thiC, Phosphomethylpyrimidine synthase in Mycobacterium tuberculosis

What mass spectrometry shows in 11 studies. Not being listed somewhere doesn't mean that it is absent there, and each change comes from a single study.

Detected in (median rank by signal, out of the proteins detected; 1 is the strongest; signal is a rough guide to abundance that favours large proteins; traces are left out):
* cultured cells  no. 650 of 2100 (10 studies, middle half 450 to 840)

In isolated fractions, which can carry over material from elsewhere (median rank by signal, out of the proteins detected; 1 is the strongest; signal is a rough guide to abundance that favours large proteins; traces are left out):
* cultured cells, culture medium  no. 220 of 780 (1 study)

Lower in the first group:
* DETA/NO (20 h) vs untreated, in Mycobacterium tuberculosis H37Rv cultured in Middlebrook 7H9 broth: 2.1x (n=3)
* acid stress pH 4.5 vs pH 6.5, in culture filtrate of Mycobacterium tuberculosis clinical isolate S169 cultures: 3.4x (n=3)